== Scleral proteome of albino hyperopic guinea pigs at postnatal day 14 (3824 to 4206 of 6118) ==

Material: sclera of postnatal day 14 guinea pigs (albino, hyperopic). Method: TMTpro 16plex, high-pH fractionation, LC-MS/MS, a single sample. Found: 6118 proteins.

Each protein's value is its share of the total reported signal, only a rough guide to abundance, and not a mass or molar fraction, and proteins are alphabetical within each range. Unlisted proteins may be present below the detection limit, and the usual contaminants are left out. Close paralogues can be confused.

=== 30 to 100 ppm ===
• A0A286XHI2 COesterase domain-containing protein
• ABCA2 Uncharacterized protein
• ACSS2 Acetyl-coenzyme A synthetase
• AGFG2 Arf-GAP domain-containing protein
• AIF1L Uncharacterized protein
• APOC1 Uncharacterized protein
• AQR Uncharacterized protein
• ARFGEF1 SEC7 domain-containing protein
• ARL6 Uncharacterized protein
• ARL6IP1 Uncharacterized protein
• ATG4B Cysteine protease
• ATP6V1F V-type proton ATPase subunit F
• ATP8 ATP synthase protein 8
• Atraid Uncharacterized protein
• AVEN Uncharacterized protein
• AVIL Advillin
• B4GALT4 Uncharacterized protein
• BCKDK Protein-serine/threonine kinase
• BID BH3-interacting domain death agonist
• BMP2K Protein kinase domain-containing protein
• BORCS8 Uncharacterized protein
• C15orf40 Uncharacterized protein
• C20orf27 Adipose-secreted signaling protein
• C7orf50 Chromosome 7 open reading frame 50
• CAMSAP2 Uncharacterized protein
• CARHSP1 CSD_1 domain-containing protein
• CARMIL1 Uncharacterized protein
• CCDC134 Uncharacterized protein
• CCDC88A Coiled-coil domain containing 88A
• CCDC90B Uncharacterized protein
• CD3EAP DNA-directed RNA polymerase I subunit RPA34
• CHD3 Chromodomain helicase DNA binding protein 3
• CHST14 Carbohydrate sulfotransferase
• CHSY1 Hexosyltransferase
• CLPX Uncharacterized protein
• COQ9 COQ9 domain-containing protein
• CRBN Uncharacterized protein
• Cryba2 BetaA2-crystallin
• CRYZL1 PKS_ER domain-containing protein
• CSF1R Uncharacterized protein
• CTBS Glyco_18 domain-containing protein
• CTNNAL1 Catenin alpha like 1
• DDX27 Uncharacterized protein
• DIP2B Disco interacting protein 2 homolog B
• DMAC2L Uncharacterized protein
• DNMT1 DNA (cytosine-5)-methyltransferase
• DPAGT1 Uncharacterized protein
• DTD2 Uncharacterized protein
• DTNBP1 Uncharacterized protein
• DTYMK Thymidylate_kin domain-containing protein
• ECI2 ACB domain-containing protein
• EEF1AKNMT Methyltransf_11 domain-containing protein
• ELMO1 ELMO domain-containing protein
• EMP3 Epithelial membrane protein 3
• ERBIN PDZ domain-containing protein
• EXOSC8 Uncharacterized protein
• FAAH Amidase domain-containing protein
• FAM210A DUF1279 domain-containing protein
• FBXO3 Uncharacterized protein
• Fip1l1 Fip1 domain-containing protein
• GET4 Uncharacterized protein
• GJB3 Gap junction protein
• GNA14 Uncharacterized protein
• GNG4 Guanine nucleotide-binding protein subunit gamma
• GNG7 Guanine nucleotide-binding protein subunit gamma
• GNL1 CP-type G domain-containing protein
• GOLM1 Uncharacterized protein
• GPLD1 Zn_dep_PLPC domain-containing protein
• GRK2 G protein-coupled receptor kinase
• GTF2F1 Uncharacterized protein
• H0UZ42 CEP170 C-terminal domain-containing protein
• H0VZA0 SCO cytochrome c oxidase assembly protein 1
• HDAC5 Histone deacetylase
• HDDC3 HD domain-containing protein
• HIST2H2AB Histone H2A
• Hnrnpa1 RRM domain-containing protein
• HTATIP2 NAD(P)-bd_dom domain-containing protein
• HVCN1 Uncharacterized protein
• HYI Putative hydroxypyruvate isomerase
• IPO11 Importin N-terminal domain-containing protein
• ITFG1 Uncharacterized protein
• ITGAM Integrin alpha-M
• ITM2C BRICHOS domain-containing protein
• JAK1 Tyrosine-protein kinase
• Jtb Uncharacterized protein
• KIF7 Kinesin motor domain-containing protein
• LAMTOR1 Uncharacterized protein
• LAMTOR5 Uncharacterized protein
• LARS2 Uncharacterized protein
• LHPP Uncharacterized protein
• LIPA Lipase
• LOC100721111 Cornifin
• LOC106024995 Peptidase S1 domain-containing protein
• LPCAT3 Uncharacterized protein
• MARCH5 RING-CH-type domain-containing protein
• MBD2 MBD domain-containing protein
• MBL2 C-type lectin domain-containing protein
• MBOAT7 Uncharacterized protein
• MDN1 Midasin
• MOB1B MOB kinase activator 1B
• MRAS Uncharacterized protein
• MRGPRF G_PROTEIN_RECEP_F1_2 domain-containing protein
• MRPS22 Uncharacterized protein
• MSRB2 Peptide-methionine (R)-S-oxide reductase
• MTHFD1L Methylenetetrahydrofolate dehydrogenase (NADP+ dependent) 1 like
• MVB12A Uncharacterized protein
• MYBPH Uncharacterized protein
• MYOZ1 Uncharacterized protein
• NCOR2 Uncharacterized protein
• NDC1 Uncharacterized protein
• NDUFAB1 Acyl carrier protein
• NEBL SH3 domain-containing protein
• NECAP2 DUF1681 domain-containing protein
• NELFE RRM domain-containing protein
• NIP7 60S ribosome subunit biogenesis protein NIP7 homolog
• Nrbp2 Uncharacterized protein
• NUP85 Nuclear pore complex protein Nup85
• OPA3 Uncharacterized protein
• OSBPL6 Oxysterol-binding protein
• PACS1 Uncharacterized protein
• PALM2 Paralemmin 2
• PARN R3H domain-containing protein
• PCDHGA6 Uncharacterized protein
• PDCL3 Phosducin domain-containing protein
• PDE6D Retinal rod rhodopsin-sensitive cGMP 3',5'-cyclic phosphodiesterase subunit delta
• PHF14 Uncharacterized protein
• PHF2 JmjC domain-containing protein
• Pitx2 Homeobox protein
• PLA2G4A Phospholipase A2
• PLSCR3 Phospholipid scramblase
• PLTP Uncharacterized protein
• POLB DNA polymerase
• POLR2I DNA-directed RNA polymerase subunit
• PPP1CA Serine/threonine-protein phosphatase
• PPP3CB Serine/threonine-protein phosphatase
• PRKACB Uncharacterized protein
• prnp Major prion protein
• PRPF38A PRP38_assoc domain-containing protein
• PSTPIP1 Uncharacterized protein
• PYM1 Mago-bind domain-containing protein
• Q80XX5 Ubiquitin carboxyl-terminal hydrolase
• QPCTL Peptidase_M28 domain-containing protein
• RABAC1 PRA1 family protein
• Rabgef1 Uncharacterized protein
• RBBP6 RB binding protein 6, ubiquitin ligase
• RBFOX1 RNA binding protein fox-1 homolog
• RBSN Uncharacterized protein
• REEP3 Receptor expression-enhancing protein
• RELCH RAB11 binding and LisH domain, coiled-coil and HEAT repeat containing
• REPS2 Uncharacterized protein
• RER1 Protein RER1
• RGN SGL domain-containing protein
• RGS10 RGS domain-containing protein
• Rnaset2 Ribonuclease T2
• RNF7 RING-type domain-containing protein
• RPAP3 TPR_REGION domain-containing protein
• Rps29 Uncharacterized protein
• SASH1 Uncharacterized protein
• SAT2 N-acetyltransferase domain-containing protein
• SCN2B Ig-like domain-containing protein
• Selenot Selenoprotein T
• SERINC1 Uncharacterized protein
• SERPINA10 SERPIN domain-containing protein
• SH3BGR SH3 domain binding glutamate rich protein
• SHISA2 Uncharacterized protein
• SLC1A4 Uncharacterized protein
• SLC9A1 Sodium/hydrogen exchanger
• SMPD4 Uncharacterized protein
• SMTN Calponin-homology (CH) domain-containing protein
• SNAP91 ENTH domain-containing protein
• SPRYD7 SPRY domain containing 7
• SRP9 Signal recognition particle 9 kDa protein
• SRPX2 Uncharacterized protein
• STAMBP MPN domain-containing protein
• STX2 t-SNARE coiled-coil homology domain-containing protein
• STX6 t-SNARE coiled-coil homology domain-containing protein
• STX8 t-SNARE coiled-coil homology domain-containing protein
• SYT1 Uncharacterized protein
• TANGO2 Uncharacterized protein
• TBC1D2B Uncharacterized protein
• TCF4 Transcription factor 4
• TEX30 DLH domain-containing protein
• TFCP2 Uncharacterized protein
• THEM6 Uncharacterized protein
• THOC6 WD_REPEATS_REGION domain-containing protein
• TIMM29 Uncharacterized protein
• TLR3 Toll-like receptor 3
• TMEM11 Uncharacterized protein
• TMEM115 Uncharacterized protein
• TMEM126A Uncharacterized protein
• TMEM33 Uncharacterized protein
• TMEM97 Transmembrane protein 97
• TOMM22 Uncharacterized protein
• TOR1AIP2 Uncharacterized protein
• TPBG Uncharacterized protein
• TRMT112 Uncharacterized protein
• TRMT5 tRNA (guanine(37)-N1)-methyltransferase
• TRPV2 ANK_REP_REGION domain-containing protein
• TSPAN11 Tetraspanin
• TYR Uncharacterized protein
• UBE2R2 UBIQUITIN_CONJUGAT_2 domain-containing protein
• USE1 Uncharacterized protein
• USP10 Ubiquitin carboxyl-terminal hydrolase
• USP24 Ubiquitin specific peptidase 24
• VAV2 Uncharacterized protein
• WDR35 WD repeat-containing protein 35
• YIF1B Uncharacterized protein
• ZBTB8OS Archease domain-containing protein
• ZDHHC5 Palmitoyltransferase
• ZHX3 Uncharacterized protein
• ZNF362 Uncharacterized protein
• ZNF521 Uncharacterized protein

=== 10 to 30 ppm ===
• A0A286X9D9 Thiolase_N domain-containing protein
• A0A286XEZ5 FHA domain-containing protein
• A0A286XJK6 Ig-like domain-containing protein
• A0A286XPN0 Nuclear factor I C
• A0A286XQZ9 Lipocln_cytosolic_FA-bd_dom domain-containing protein
• A0A286XZM1 Importin 5
• ACSL4 Acyl-CoA synthetase long chain family member 4
• ACSS1 Acetyl-coenzyme A synthetase
• ADCY6 Adenylate cyclase
• AGPAT1 1-acyl-sn-glycerol-3-phosphate acyltransferase
• AKAP9 A-kinase anchoring protein 9
• Amdhd2 N-acetylglucosamine-6-phosphate deacetylase
• Apoo MICOS complex subunit
• ARMT1 DUF89 domain-containing protein
• ARSK Sulfatase domain-containing protein
• ATG16L1 WD_REPEATS_REGION domain-containing protein
• BBS7 Bardet-Biedl syndrome 7 protein homolog
• BOC Uncharacterized protein
• BOLA1 Uncharacterized protein
• CA14 Alpha-carbonic anhydrase domain-containing protein
• CALHM2 Uncharacterized protein
• CARS2 tRNA-synt_1e domain-containing protein
• CCDC12 Uncharacterized protein
• CCDC58 Protein MIX23
• Ccdc9 Uncharacterized protein
• CD74 Thyroglobulin type-1 domain-containing protein
• CDIPT CDP-diacylglycerol--inositol 3-phosphatidyltransferase
• CLDND1 Uncharacterized protein
• CREBBP Uncharacterized protein
• CYTH1 Uncharacterized protein
• DGKZ Diacylglycerol kinase
• DHX30 Uncharacterized protein
• DMTN Dematin actin binding protein
• Dnajb6 J domain-containing protein
• DNAJC25 J domain-containing protein
• DUSP23 TYR_PHOSPHATASE_2 domain-containing protein
• EIF4EBP2 Uncharacterized protein
• ELAC2 Uncharacterized protein
• EMG1 Uncharacterized protein
• EOGT Uncharacterized protein
• ERCC4 ERCC4 domain-containing protein
• EXOSC9 Uncharacterized protein
• FAM171A1 Uncharacterized protein
• FBXL20 F-box domain-containing protein
• FBXO7 F-box domain-containing protein
• FRG1 Uncharacterized protein
• FST Uncharacterized protein
• GALT Galactose-1-phosphate uridylyltransferase
• GAS6 Uncharacterized protein
• GAS7 Uncharacterized protein
• GGH Folate gamma-glutamyl hydrolase
• GNB1L Uncharacterized protein
• GOLGA7 Erf4 domain-containing protein
• GOSR1 Golgi SNAP receptor complex member 1
• Gsk3a Protein kinase domain-containing protein
• GTF3C2 WD_REPEATS_REGION domain-containing protein
• GTF3C5 Uncharacterized protein
• GUCY1B1 Guanylate cyclase domain-containing protein
• H0UX17 BRCT domain-containing protein
• H0VE82 Cytochrome c heme lyase
• HPGDS Uncharacterized protein
• HRAS Uncharacterized protein
• HSPB6 SHSP domain-containing protein
• IFGGC1 Interferon-gamma-inducible GTPase IFGGC1 protein
• IKBKB Uncharacterized protein
• ILVBL Uncharacterized protein
• INPP5A Inositol polyphosphate-5-phosphatase A
• ITM2B Integral membrane protein 2B
• LGALS8 Galectin
• LOC100712949 Phospholipid scramblase
• LOC100728516 Histone PARylation factor 1
• LOC111753713 Solute carrier family 35 member A4
• LPAR1 G_PROTEIN_RECEP_F1_2 domain-containing protein
• LRG1 LRRCT domain-containing protein
• MAG Uncharacterized protein
• MAIP1 Uncharacterized protein
• MCM7 DNA replication licensing factor MCM7
• MERTK MER proto-oncogene, tyrosine kinase
• MFN1 Dynamin-type G domain-containing protein
• MRPL37 Uncharacterized protein
• MRPL57 Uncharacterized protein
• MRPS23 MRP-S23 domain-containing protein
• MTFR1L Uncharacterized protein
• MTM1 Uncharacterized protein
• MTMR2 Uncharacterized protein
• MTMR9 Myotubularin phosphatase domain-containing protein
• NAAA N-acylethanolamine-hydrolyzing acid amidase
• NAGLU Uncharacterized protein
• NDUFB6 Uncharacterized protein
• Ndufv3 Uncharacterized protein
• NFATC2 Nuclear factor of activated T cells 2
• NMI Uncharacterized protein
• Nr3c1 Uncharacterized protein
• NSRP1 DUF2040 domain-containing protein
• NUDT12 Uncharacterized protein
• PAM16 Uncharacterized protein
• PARP2 Poly [ADP-ribose] polymerase
• PDE3A Phosphodiesterase
• PGAP1 GPI inositol-deacylase
• Pggt1b Uncharacterized protein
• PHACTR2 Phosphatase and actin regulator
• PHKA2 Phosphorylase b kinase regulatory subunit
• PHLDA1 PH domain-containing protein
• PKN1 Uncharacterized protein
• Plac9 Uncharacterized protein
• PLCB1 1-phosphatidylinositol 4,5-bisphosphate phosphodiesterase
• Plvap Uncharacterized protein
• POLDIP2 ApaG domain-containing protein
• POP1 Uncharacterized protein
• PPP2R5B Serine/threonine-protein phosphatase 2A 56 kDa regulatory subunit
• Prkab1 AMPKBI domain-containing protein
• PSMB8 Proteasome subunit beta
• PSMG2 Proteasome assembly chaperone 2
• PUS1 tRNA pseudouridine synthase
• RASA1 Uncharacterized protein
• RCBTB2 BTB domain-containing protein
• RHOT1 Mitochondrial Rho GTPase
• RIPK1 Uncharacterized protein
• RSRC2 SMAP domain-containing protein
• RXRA Uncharacterized protein
• SERF2 4F5 domain-containing protein
• SERINC3 Uncharacterized protein
• SIKE1 Uncharacterized protein
• SLC12A9 Uncharacterized protein
• SLC2A13 MFS domain-containing protein
• SLC37A4 MFS domain-containing protein
• SLC39A10 Uncharacterized protein
• SNAP29 t-SNARE coiled-coil homology domain-containing protein
• SNRNP27 SNRNP27 domain-containing protein
• SNX15 PX domain-containing protein
• SNX29 Sorting nexin 29
• SPAG1 Uncharacterized protein
• SRPK1 SRSF protein kinase 1
• STAB1 Uncharacterized protein
• STAT6 Signal transducer and activator of transcription
• STEAP3 Uncharacterized protein
• STK25 Protein kinase domain-containing protein
• STX16 t-SNARE coiled-coil homology domain-containing protein
• SURF6 SURF6 domain-containing protein
• SVEP1 Uncharacterized protein
• TAB1 PPM-type phosphatase domain-containing protein
• TAOK3 Protein kinase domain-containing protein
• Tap2 Uncharacterized protein
• TBCK Uncharacterized protein
• Tbl1x Uncharacterized protein
• TENT5A Uncharacterized protein
• TFEB BHLH domain-containing protein
• THOC3 Uncharacterized protein
• TLE3 Uncharacterized protein
• TMEM231 Uncharacterized protein
• TMEM26 Transmembrane protein 26
• TOR1B Torsin
• TPRG1L HSac2 domain-containing protein
• TRAPPC1 Uncharacterized protein
• TRIM21 Uncharacterized protein
• TRIO Uncharacterized protein
• TSPAN31 Uncharacterized protein
• TSPAN4 Tetraspanin
• UBE2H UBIQUITIN_CONJUGAT_2 domain-containing protein
• Ubr7 UBR-type domain-containing protein
• UBTD2 Ubiquitin-like domain-containing protein
• UNC119 GMP_PDE_delta domain-containing protein
• Vhl Uncharacterized protein
• VMA21 Vacuolar ATPase assembly integral membrane protein VMA21
• VPS50 Uncharacterized protein
• VSNL1 Uncharacterized protein
• WDR26 Uncharacterized protein
• WWC3 Uncharacterized protein
• ZC3HC1 Uncharacterized protein
• ZNF326 Uncharacterized protein
• ZNF830 U1-type domain-containing protein